Serum metabolites of healthy household contacts of tuberculosis patients in Africa at enrolment (1 to 289 of 579)

Blood serum was collected at enrolment from HIV-negative household contacts of people with active pulmonary tuberculosis, recruited within a multi-site African cohort. These contacts stayed free of tuberculosis through two years of follow-up and served as matched controls for contacts who later developed the disease. The samples were profiled by untargeted mass spectrometry-based metabolomics.

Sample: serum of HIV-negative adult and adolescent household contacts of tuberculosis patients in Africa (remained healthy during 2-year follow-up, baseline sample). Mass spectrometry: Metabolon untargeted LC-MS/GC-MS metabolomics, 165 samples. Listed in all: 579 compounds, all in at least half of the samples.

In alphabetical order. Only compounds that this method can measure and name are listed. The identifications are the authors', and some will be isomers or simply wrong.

* 1,3,7-Trimethyluric acid [seen in 100 of 165]
* 1,3-Dimethyluric acid [seen in 108 of 165]
* 1,5-Anhydroglucitol
* 1,6-Anhydroglucose [seen in 133 of 165]
* 1,7-Dimethyluric acid [seen in 149 of 165]
* 1-Methyladenosine
* 1-Methylguanosine
* 1-Methylimidazoleacetic acid [seen in 148 of 165]
* 1-Methylpipecolic acid
* 1-Methyluric acid
* 1-Methylxanthine [seen in 161 of 165]
* 1-Ribosylimidazoleacetic acid (tentative)
* 12,13-DiHOME [seen in 159 of 165]
* 12-HETE
* 13-HODE or 9-HODE [seen in 164 of 165]
* 13-Methylmyristic acid [seen in 139 of 165]
* 15-Methylpalmitic acid or 2-Methylpalmitic acid
* 16-Hydroxypalmitic acid
* 16alpha-Hydroxy-DHEA 3-sulfate
* 17-Methylstearic acid
* 2'-Deoxyuridine [seen in 161 of 165]
* 2'-O-Methylguanosine [seen in 128 of 165]
* 2'-O-Methyluridine
* 2,3-Dihydroxy-5-methylthio-4-pentenoic acid (tentative)
* 2-Aminoadipic acid
* 2-Aminobutyric acid
* 2-Aminoheptanoic acid
* 2-Aminooctanoic acid
* 2-Aminophenol sulfate
* 2-Ethylphenyl sulfate [seen in 111 of 165]
* 2-Furoylglycine [seen in 160 of 165]
* 2-Hydroxy-3-methylvaleric acid
* 2-Hydroxybutyric acid
* 2-Hydroxydecanoic acid
* 2-Hydroxyglutaric acid [seen in 160 of 165]
* 2-Hydroxyhexanoic acid [seen in 146 of 165]
* 2-Hydroxyisobutyric acid [seen in 146 of 165]
* 2-Hydroxyisocaproic acid
* 2-Hydroxyisovaleric acid
* 2-Hydroxyoctanoic acid
* 2-Hydroxypalmitic acid
* 2-Hydroxystearic acid
* 2-Oxoarginine (tentative) [seen in 164 of 165]
* 2-Oxoglutaric acid [seen in 149 of 165]
* 2-Piperidinone
* 2-Pyrrolidinone
* 21-Hydroxypregnenolone disulfate [seen in 163 of 165]
* 3,7-Dihydroxy-5-cholestenoic acid [seen in 145 of 165]
* 3-(3-Hydroxyphenyl)propionic acid [seen in 146 of 165]
* 3-(3-Sulfooxyphenyl)propanoic acid (tentative) [seen in 93 of 165]
* 3-(4-Hydroxyphenyl)lactic acid
* 3-Ethylphenyl sulfate [seen in 154 of 165]
* 3-Hydroxy-2-ethylpropionic acid
* 3-Hydroxybutyric acid
* 3-Hydroxybutyrylcarnitine [seen in 146 of 165]
* 3-Hydroxybutyrylglycine (tentative) [seen in 109 of 165]
* 3-Hydroxydecanoic acid
* 3-Hydroxyhippuric acid [seen in 164 of 165]
* 3-Hydroxyisobutyric acid
* 3-Hydroxyisovaleric acid [seen in 164 of 165]
* 3-Hydroxyisovalerylcarnitine [seen in 163 of 165]
* 3-Hydroxyoctanoic acid
* 3-Hydroxypropanoic acid [seen in 164 of 165]
* 3-Hydroxysebacic acid [seen in 112 of 165]
* 3-Methoxytyramine sulfate [seen in 101 of 165]
* 3-Methoxytyrosine
* 3-Methyl-2-oxobutanoic acid
* 3-Methyl-2-oxopentanoic acid
* 3-Methylcatechol sulfate [seen in 162 of 165]
* 3-Methylglutarylcarnitine [seen in 160 of 165]
* 3-Methylhistidine
* 3-Methylxanthine [seen in 141 of 165]
* 3-Phenylpropanoic acid
* 3-S-Cysteinyl-2-methylpropanoic acid (tentative)
* 3-Ureidopropionic acid
* 4-Acetamidobutanoic acid
* 4-Acetylphenol sulfate [seen in 155 of 165]
* 4-Allylphenol sulfate
* 4-Ethylphenyl sulfate
* 4-Guanidinobutanoic acid [seen in 164 of 165]
* 4-Hydroxyhippuric acid
* 4-Hydroxyphenylacetic acid [seen in 117 of 165]
* 4-Hydroxyphenylpyruvic acid
* 4-Methyl-2-oxopentanoic acid
* 4-Methylcatechol sulfate
* 4-Pyridoxic acid
* 4-Vinylphenol sulfate
* 5,6-Dihydrouridine
* 5-HETE [seen in 143 of 165]
* 5-Hydroxyindoleacetic acid
* 5-Methyluridine
* 5alpha-Androstane-3alpha,17beta-diol disulfate [seen in 126 of 165]
* 5alpha-Androstane-3alpha,17beta-diol monosulfate [seen in 146 of 165]
* 5alpha-Androstane-3beta,17alpha-diol disulfate [seen in 144 of 165]
* 5alpha-Androstane-3beta,17beta-diol disulfate [seen in 164 of 165]
* 5alpha-Androstane-3beta,17beta-diol monosulfate [seen in 124 of 165]
* 5alpha-Pregnan-3beta,20alpha-diol monosulfate [seen in 161 of 165]
* 5alpha-Pregnane-3,20beta-diol disulfate [seen in 109 of 165]
* 5alpha-Pregnane-3beta,20alpha-diol disulfate [seen in 161 of 165]
* 6-Bromotryptophan
* 6-Oxopiperidine-2-carboxylic acid
* 7-Methylguanine
* 7-Methylxanthine [seen in 158 of 165]
* 7alpha-Hydroxy-3-oxo-4-cholestenoic acid
* 7beta-Hydroxycholesterol [seen in 139 of 165]
* Acetoacetic acid
* Acisoga
* Adenine [seen in 156 of 165]
* Adenosine [seen in 150 of 165]
* ADMA or SDMA
* Alanine
* Allantoin [seen in 163 of 165]
* Alloisoleucine [seen in 164 of 165]
* alpha-Glutamylglutamic acid
* alpha-Tocopherol
* Androstanediol monosulfate [seen in 83 of 165]
* Androsterone glucuronide [seen in 163 of 165]
* Androsterone sulfate
* Arabinose [seen in 147 of 165]
* Arabitol
* Arabonic acid [seen in 162 of 165]
* Arachidonic acid
* Arginine
* Argininic acid
* Ascorbic acid [seen in 93 of 165]
* Asparagine
* Asparagylvaline [seen in 162 of 165]
* Aspartic acid
* Aspartylisoleucine (tentative) [seen in 162 of 165]
* Aspartylleucine
* Aspartylphenylalanine
* Aspartylvaline
* Benzoic acid
* beta-Alanine
* beta-Tocopherol [seen in 131 of 165]
* Betaine
* Bilirubin [seen in 164 of 165]
* Bilirubin (tentative)
* Biliverdin [seen in 161 of 165]
* C-Glycosyltryptophan (tentative)
* Caffeine
* CAR 10:0
* CAR 10:1
* CAR 12:0 (tentative) [seen in 164 of 165]
* CAR 12:1 [seen in 164 of 165]
* CAR 14:0 [seen in 164 of 165]
* CAR 14:1 (tentative) [seen in 164 of 165]
* CAR 16:0
* CAR 18:0
* CAR 18:1
* CAR 18:2 (tentative)
* CAR 2:0
* CAR 3:0
* CAR 4:0
* CAR 5:0
* CAR 5:1
* CAR 6:0
* CAR 6:0;OH [seen in 119 of 165]
* CAR 8:0
* CAR 8:0;DC [seen in 147 of 165]
* Carnitine
* Catechol sulfate
* Cholesterol
* Cholic acid [seen in 151 of 165]
* Choline
* Cinnamoylglycine [seen in 161 of 165]
* cis-Vaccenic acid [seen in 153 of 165]
* Citric acid
* Citrulline
* CMPF
* Cortisol
* Cortisone
* Cotinine
* Creatine
* Creatinine
* Cyclo(Ala-Pro) [seen in 148 of 165]
* Cyclo(leucyl-prolyl)
* Cyclo(Phe-Pro) [seen in 145 of 165]
* Cysteine
* Cysteine-glutathione disulfide
* Cystine [seen in 156 of 165]
* Cytidine [seen in 147 of 165]
* Deoxycarnitine
* Des-Arg9-bradykinin [seen in 133 of 165]
* DHA
* DHEA sulfate
* Dihydroferulic acid [seen in 133 of 165]
* Dihydrothymine
* Dihydrouracil
* Dimethyl sulfone [seen in 164 of 165]
* Dimethylglycine
* Dodecanedioic acid [seen in 163 of 165]
* Ectoine [seen in 151 of 165]
* EPA
* Epiandrosterone sulfate
* Ergothioneine [seen in 163 of 165]
* Erythritol
* Erythronic acid (tentative)
* Ethanolamine
* Etiocholanolone glucuronide [seen in 157 of 165]
* FA 10:0
* FA 11:1
* FA 12:0
* FA 12:1
* FA 14:1
* FA 14:2 (tentative)
* FA 17:0
* FA 17:1
* FA 18:3
* FA 19:1
* FA 20:0
* FA 20:1
* FA 20:2
* FA 20:3
* FA 22:2
* FA 22:3 [seen in 161 of 165]
* FA 22:4 [seen in 160 of 165]
* FA 22:5
* FA 6:0 [seen in 151 of 165]
* FA 7:0 [seen in 154 of 165]
* FA 8:0
* Fibrinopeptide A (2-15) (tentative)
* Fibrinopeptide A (3-16) (tentative) [seen in 122 of 165]
* Fibrinopeptide A (tentative)
* Fibrinopeptide B (1-11) (tentative)
* Fibrinopeptide B (1-12) (tentative) [seen in 164 of 165]
* Fibrinopeptide B (1-13) (tentative) [seen in 147 of 165]
* Fructose
* Fucose [seen in 160 of 165]
* Fumaric acid
* gamma-CEHC
* gamma-Glutamylalanine
* gamma-Glutamylglutamine
* gamma-Glutamylglycine
* gamma-Glutamylisoleucine (tentative)
* gamma-Glutamylleucine
* gamma-Glutamyllysine
* gamma-Glutamylmethionine
* gamma-Glutamylphenylalanine
* gamma-Glutamyltryptophan
* gamma-Glutamyltyrosine
* gamma-Glutamylvaline
* gamma-Tocopherol [seen in 154 of 165]
* Gentisic acid [seen in 154 of 165]
* Gluconic acid
* Glucose
* Glucuronic acid
* Glutamic acid
* Glutamine
* Glutaminylleucine [seen in 157 of 165]
* Glutamylisoleucine (tentative) [seen in 143 of 165]
* Glutamylleucine (tentative)
* Glutamyltyrosine [seen in 147 of 165]
* Glutaric acid [seen in 116 of 165]
* Glutarylcarnitine
* Gly-Phe
* Glyceric acid
* Glycerol
* Glycerol 2-phosphate [seen in 157 of 165]
* Glycerol 3-phosphate
* Glycerophosphocholine
* Glycine
* Glycochenodeoxycholic acid
* Glycocholenic acid sulfate (tentative)
* Glycocholic acid [seen in 163 of 165]
* Glycodeoxycholic acid [seen in 154 of 165]
* Glycodeoxycholic acid sulfate [seen in 160 of 165]
* Glycohyocholic acid [seen in 146 of 165]
* Glycolic acid
* Glycolithocholic acid sulfate (tentative)
* Glycoursodeoxycholic acid
* Glycylisoleucine [seen in 126 of 165]
* Glycylleucine [seen in 153 of 165]
* Glycylproline [seen in 159 of 165]
* Glycyltryptophan [seen in 144 of 165]
* Glycyltyrosine [seen in 125 of 165]
* Glycylvaline
* Guanidoacetic acid
* Guanosine [seen in 162 of 165]
* Heme [seen in 145 of 165]
* Hexadecanedioic acid
* Hexanoylglutamine [seen in 154 of 165]
* Hippuric acid
* Histidine
* Histidylalanine [seen in 136 of 165]
* Histidylisoleucine [seen in 111 of 165]
* Histidylleucine [seen in 127 of 165]
* Histidylphenylalanine [seen in 161 of 165]
* Histidyltryptophan

Besides endogenous amino acids, acylcarnitines, lysophospholipids, bile acids and steroid sulfates, the list contains many diet- and lifestyle-derived compounds, such as caffeine and its methylxanthine and methyluric acid products, cotinine from tobacco or smoke exposure, piperine from pepper, saccharin and ergothioneine. Fibrinopeptides A and B are also detected; they are released when fibrinogen is cleaved during clotting, which is expected in serum. Several identifications are marked as tentative.